== Ndufb8 – NADH dehydrogenase [ubiquinone] 1 beta subcomplex subunit 8, mitochondrial in Mus musculus (entries 1 to 205 of 411) ==

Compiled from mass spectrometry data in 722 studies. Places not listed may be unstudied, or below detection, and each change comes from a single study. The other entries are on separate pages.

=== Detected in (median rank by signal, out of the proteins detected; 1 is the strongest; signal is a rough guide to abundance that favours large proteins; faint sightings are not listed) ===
plantaris muscle | no. 37 of 300 (1 study)
left ventricle | no. 160 of 4700 (6 studies, 56 to 670)
right ventricle | no. 170 of 4800 (4 studies, 70 to 530)
kidney tubules | no. 260 of 6100 (2 studies, 210 to 300)
heart | no. 240 of 3400 (38 studies, middle half 180 to 450)
intestine | no. 370 of 7600 (3 studies, 260 to 2600)
stomach | no. 410 of 7700 (3 studies, 320 to 800)
intestinal epithelial cells | no. 400 of 7300 (1 study)
left atrium | no. 370 of 5300 (2 studies, 120 to 610)
brown adipose tissue | no. 320 of 3800 (12 studies, middle half 220 to 490)
heart infarct border zone | no. 290 of 2900 (1 study)
cardiomyocytes | no. 220 of 1600 (4 studies, 170 to 710)
adipose tissue | no. 450 of 6500 (1 study)
soleus muscle | no. 300 of 2700 (9 studies, middle half 270 to 580)
skeletal muscle fibers | no. 200 of 1200 (2 studies, 150 to 260)
muscle-tendon junction | no. 340 of 3400 (1 study)
gastrocnemius muscle | no. 310 of 2300 (8 studies, middle half 260 to 460)
right atrium | no. 490 of 5500 (2 studies, 150 to 840)
large intestine | no. 580 of 7300 (1 study)
skeletal muscle | no. 420 of 3200 (16 studies, middle half 320 to 650)
quadriceps muscle | no. 410 of 3100 (3 studies, 340 to 1100)
extensor digitorum longus muscle | no. 450 of 3400 (2 studies, 280 to 620)
hepatocytes | no. 560 of 5300 (4 studies, 310 to 1400)
gonadal adipose tissue | no. 640 of 6400 (1 study)
small intestine | no. 650 of 6000 (2 studies, 390 to 910)
kidney | no. 600 of 5100 (27 studies, middle half 450 to 1000)
trachea | no. 310 of 1300 (1 study)
kidney cortex | no. 370 of 1700 (2 studies, 300 to 440)
olfactory bulb | no. 540 of 3600 (3 studies, 380 to 890)
tibialis anterior muscle | no. 400 of 1900 (4 studies, 270 to 780)
hypothalamus | no. 650 of 5000 (8 studies, middle half 600 to 690)
cerebellum | no. 560 of 3600 (11 studies, middle half 300 to 600)
Purkinje cells | no. 480 of 2600 (1 study)
cone photoreceptors | no. 320 of 1100 (1 study)
astrocytes | no. 790 of 6800 (2 studies, 260 to 1300)
hippocampal CA pyramidal cell layer | no. 590 of 3800 (1 study)
liver-recruited macrophages | no. 660 of 4600 (1 study)
brain endothelial cells | no. 690 of 4900 (4 studies, 410 to 1100)
cultured hippocampal neurons | no. 660 of 4400 (1 study)
frontal cortex | no. 660 of 4200 (3 studies, 450 to 990)
triceps brachii muscle | no. 460 of 2000 (1 study)
striatum | no. 700 of 4700 (9 studies, middle half 450 to 870)
primary hepatocytes | no. 740 of 4900 (2 studies, 180 to 1300)
brain | no. 760 of 5000 (41 studies, middle half 580 to 1300)
diaphragm | no. 840 of 6100 (1 study)
glomeruli | no. 1100 of 9700 (1 study)
flexor digitorum brevis muscle | no. 450 of 1700 (1 study)
dentate gyrus | no. 710 of 3800 (2 studies, 690 to 730)
muscle | no. 690 of 3500 (3 studies, 460 to 1400)
dentate gyrus granule cell layer | no. 720 of 3700 (1 study)
cortical cultures (Mus musculus with Human alphaherpesvirus 1) | no. 770 of 4100 (1 study)
hippocampus | no. 780 of 4100 (44 studies, middle half 610 to 940)
cerebral cortex | no. 820 of 4500 (15 studies, middle half 500 to 1400)
dorsal root ganglion | no. 1100 of 7900 (3 studies, 1100 to 1800)
gonadal white adipocytes | no. 1100 of 7600 (1 study)
γδT17 cells | no. 970 of 6100 (1 study)
thymus | no. 1100 of 7800 (3 studies, 840 to 2600)
microglia | no. 980 of 6100 (8 studies, middle half 820 to 2100)
cecal submucosal edema | no. 570 of 2100 (1 study)
corpus callosum | no. 900 of 5100 (2 studies, 530 to 1300)
spinal cord | no. 730 of 3300 (3 studies, 680 to 1100)
medial prefrontal cortex | no. 630 of 2400 (1 study)
heart left ventricle | no. 660 of 2500 (8 studies, middle half 260 to 970)
colon enterocytes | no. 530 of 1500 (1 study)
kidney glomerulus | no. 1300 of 8800 (1 study)
marginal zone B cells | no. 990 of 4900 (1 study)
splenic marginal zone B cells | no. 1000 of 4900 (1 study)
liver | no. 980 of 4800 (90 studies, middle half 740 to 1300)
aorta | no. 900 of 4000 (4 studies, 510 to 2400)
renal proximal tubule cells | no. 650 of 2000 (1 study)
colon absorptive progenitor cells | no. 590 of 1600 (1 study)
hippocampal neurons | no. 1200 of 7300 (2 studies, 720 to 1800)
C2C12 myotubes | no. 890 of 3700 (4 studies, 580 to 1900)
gastric epithelial cells | no. 980 of 4400 (1 study)
tendon | no. 890 of 3600 (1 study)
thalamus | no. 1100 of 5200 (2 studies, 780 to 1400)
BMA3.1A7 cells | no. 1100 of 5500 (1 study)
cortical cultures | no. 770 of 2700 (2 studies, 710 to 830)
oocytes and preimplantation embryos | no. 770 of 2600 (1 study)
cortex | no. 760 of 2500 (5 studies, 480 to 860)
splenic red pulp macrophages | no. 1200 of 6400 (1 study)
distal colon | no. 1200 of 6000 (1 study)
mixed forebrain culture | no. 900 of 3300 (1 study)
proximal colon | no. 1200 of 5900 (1 study)
retina | no. 960 of 3800 (14 studies, middle half 740 to 1800)
Paneth cells | no. 1100 of 4600 (1 study)
caudate putamen | no. 600 of 1500 (1 study)
colon epithelial cells | no. 1200 of 5800 (4 studies, 560 to 1600)
cortical neurons | no. 1100 of 5100 (8 studies, middle half 900 to 1800)
pancreas | no. 1300 of 7000 (3 studies, 1200 to 1500)
subcutaneous white adipose tissue | no. 1300 of 6100 (3 studies, 680 to 2500)
kidney abscess (Mus musculus with Staphylococcus aureus) | no. 740 of 2100 (1 study)
colon crypt stem cells | no. 650 of 1600 (1 study)
sperm | no. 1100 of 4200 (3 studies, 830 to 2100)
MIN6 cells | no. 1500 of 8300 (1 study)
pelvis | no. 1300 of 6100 (1 study)
prefrontal cortex | no. 1300 of 5600 (4 studies, 630 to 1900)
pancreatic islets | no. 1300 of 5700 (6 studies, 600 to 3400)
embryonic cerebral cortex | no. 1300 of 6200 (2 studies, 1300 to 1400)
jejunum | no. 1300 of 5400 (3 studies, 710 to 3500)
medial forebrain bundle | no. 660 of 1500 (1 study)
ileum | no. 1100 of 3800 (2 studies, 620 to 1600)
Paneth cells (Mus musculus with Salmonella enterica) | no. 1200 of 4600 (1 study)
colon secretory progenitor cells | no. 590 of 1100 (1 study)
skin | no. 1300 of 5400 (2 studies, 1200 to 1400)
superior mesenteric artery | no. 880 of 2400 (1 study)
rectus femoris muscle | no. 920 of 2700 (1 study)
cardiac outflow tract | no. 1400 of 6200 (1 study)
mast cells | no. 1500 of 6600 (1 study)
glomerulus | no. 1200 of 4200 (5 studies, 520 to 1800)
bone marrow-derived dendritic cells | no. 990 of 2900 (2 studies, 810 to 1200)
peritoneal macrophages | no. 1500 of 6800 (1 study)
femur | no. 1500 of 6200 (1 study)
osteoclasts | no. 1100 of 3400 (1 study)
hepatoma cells | no. 1800 of 8600 (1 study)
hematopoietic progenitor cells | no. 1600 of 6600 (1 study)
intestinal crypts | no. 1200 of 3800 (2 studies, 650 to 1700)
intestinal organoids | no. 1300 of 4600 (3 studies, 710 to 1600)
neuroblastoma tumor | no. 1800 of 8200 (2 studies, 1500 to 2000)
back skin | no. 1200 of 3600 (1 study)
ventral tegmental area | no. 1100 of 3200 (1 study)
neural retina | no. 1600 of 6200 (2 studies, 880 to 2200)
subcutaneous adipose tissue | no. 1600 of 6200 (2 studies, 1400 to 1700)
Th2 cells | no. 1700 of 7200 (1 study)
submandibular gland | no. 1300 of 3900 (1 study)
motor cortex | no. 930 of 2100 (1 study)
oocytes | no. 1300 of 3900 (2 studies, 850 to 1700)
Hoxb8-derived macrophages | no. 1500 of 5100 (2 studies, 950 to 2000)
sciatic nerve | no. 1700 of 6400 (5 studies, 940 to 1800)
nucleus accumbens | no. 900 of 1900 (3 studies, 760 to 3400)
NCU10K cells | no. 1200 of 3600 (1 study)
visceral adipose tissue | no. 1700 of 6300 (2 studies, 1600 to 1700)
GT1-7 cells | no. 1300 of 3700 (1 study)
spleen | no. 1800 of 6600 (11 studies, middle half 1400 to 2200)
Y1 cells | no. 1300 of 3400 (1 study)
calvarial osteoblasts | no. 1500 of 4800 (1 study)
blastocyst | no. 1600 of 5200 (2 studies, 1100 to 2100)
ovary | no. 1900 of 6900 (2 studies, 1400 to 2400)
forearm bone | no. 1800 of 6400 (1 study)
paw skin | no. 1900 of 6900 (2 studies, 1600 to 2200)
epididymal white adipose tissue | no. 1600 of 4800 (5 studies, 1200 to 2600)
colon | no. 1400 of 3700 (10 studies, middle half 1100 to 2000)
4-cell embryo | no. 1400 of 3600 (2 studies, 1200 to 1500)
neural stem cells | no. 1800 of 6500 (2 studies, 1700 to 1900)
lung | no. 1700 of 5800 (17 studies, middle half 1200 to 2500)
cecum | no. 1500 of 4200 (1 study)
bone marrow | no. 1600 of 4400 (4 studies, 1100 to 1900)
pulmonary artery smooth muscle cells | no. 1100 of 2200 (1 study)
ventral mesencephalon | no. 900 of 1500 (1 study)
Hoxb8 progenitor cells | no. 1600 of 4800 (1 study)
small intestine epithelium | no. 1500 of 4200 (2 studies, 440 to 2600)
bone marrow-derived dendritic cells (Mus musculus with Murine coronavirus) | no. 1200 of 2600 (1 study)
alveolar macrophages | no. 1500 of 4000 (1 study)
morula | no. 1600 of 4300 (2 studies, 1300 to 1800)
cortico-hippocampal neurons | no. 1500 of 3800 (1 study)
muscle stem cells | no. 1900 of 5900 (2 studies, 1000 to 2700)
prostate | no. 1400 of 3100 (2 studies)
MII oocytes | no. 1600 of 4200 (2 studies, 1500 to 1700)
pancreatic epithelial cells | no. 1800 of 5400 (1 study)
colon (Mus musculus with Citrobacter rodentium) | no. 1700 of 4700 (1 study)
testis | no. 1700 of 4400 (5 studies, 890 to 4200)
reticulocytes | no. 1300 of 2700 (1 study)
spermatogonia | no. 2300 of 7300 (1 study)
embryonic fibroblasts | no. 2200 of 6400 (17 studies, middle half 1700 to 2900)
calvaria | no. 1800 of 4600 (1 study)
hippocampal slice culture | no. 1100 of 1700 (1 study)
pancreatic cancer cells | no. 2300 of 7100 (1 study)
pluripotent stem cells | no. 2300 of 7000 (1 study)
circle of Willis | no. 1800 of 4000 (1 study)
round spermatids | no. 2200 of 6100 (2 studies, 2100 to 2300)
small cell lung cancer cells | no. 2200 of 5700 (1 study)
Neuro-2a cells | no. 2400 of 6900 (3 studies, 1000 to 3400)
granulosa cells | no. 1700 of 3200 (1 study)
bEnd.3 cells | no. 2100 of 5300 (2 studies, 2100 to 2200)
sublingual gland | no. 1800 of 3900 (1 study)
bone marrow inflammatory monocytes | no. 2400 of 6700 (1 study)
Hoxb8-FL cells | no. 1500 of 2600 (1 study)
cortical GFP-negative cells | no. 1900 of 3900 (2 studies, 1500 to 2200)
RAW264.7 cells | no. 2200 of 5300 (3 studies, 1600 to 2400)
retinal progenitor cells | no. 2000 of 4700 (1 study)
preCFU-E bone marrow progenitors | no. 2000 of 4400 (1 study)
colon epithelium (Mus musculus with Citrobacter rodentium) | no. 2400 of 6300 (1 study)
inhibitory forebrain neurons | no. 1800 of 3800 (1 study)
spinal cord stem cell cultures | no. 2600 of 7700 (1 study)
embryo | no. 2200 of 5400 (2 studies, 1700 to 2800)
3T3-L1 adipocytes | no. 1700 of 3000 (1 study)
primary neurons | no. 2900 of 9200 (1 study)
immortalized bone marrow-derived macrophages | no. 2400 of 5700 (2 studies, 1500 to 3300)
abscess interface (Mus musculus with Staphylococcus aureus) | no. 1500 of 2200 (1 study)
peritoneal exudate cells | no. 2200 of 4700 (1 study)
spinal cord macrophages | no. 3000 of 8400 (1 study)
J774A.1 cells | no. 2500 of 5900 (1 study)
bone marrow pro/pre-B cells | no. 2100 of 4200 (1 study)
bone marrow monocytes | no. 2100 of 4100 (1 study)
T cells | no. 2600 of 6100 (3 studies, 2400 to 4500)
CD8+ T cells | no. 2700 of 6700 (9 studies, middle half 2000 to 3300)
full-grown oocytes | no. 1900 of 3200 (2 studies, 1300 to 2400)
Hepa 1-6 cells | no. 2600 of 6100 (2 studies, 1800 to 3400)
gastruloids | no. 2400 of 5000 (1 study)
preMegE bone marrow progenitors | no. 2200 of 4200 (1 study)
fetal liver HSPCs | no. 2100 of 3800 (1 study)
primary myoblasts | no. 2400 of 5000 (2 studies, 1600 to 3300)
midbrain | no. 2400 of 5100 (1 study)
bone marrow-derived macrophages | no. 2700 of 6300 (6 studies, 760 to 4700)
Hoxb8-derived neutrophils | no. 2200 of 3900 (1 study)